== Streptomyces coelicolor SCO0881 (Pirin family protein) ==

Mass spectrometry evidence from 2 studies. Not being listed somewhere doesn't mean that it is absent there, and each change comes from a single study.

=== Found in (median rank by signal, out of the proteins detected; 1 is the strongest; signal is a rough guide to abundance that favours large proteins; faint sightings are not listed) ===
- cultured cells; no. 860 of 2000 (2 studies)

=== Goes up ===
- M1152 vs M145 at 33 h after inoculation, in mycelium of Streptomyces coelicolor M1152 from batch fermentations vs mycelium of Streptomyces coelicolor M145 from batch fermentations: quantified only in M1152 33 h (n=3)

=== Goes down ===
- strain 2H1A vs wild type, in Streptomyces coelicolor colonies grown on SFM agar: 1.7× (n=3)
- strain 2H1I vs wild type, in Streptomyces coelicolor colonies grown on SFM agar: 3.8× (n=3)
- strain 9H1A vs wild type, in Streptomyces coelicolor colonies grown on SFM agar: 6.1× (n=3)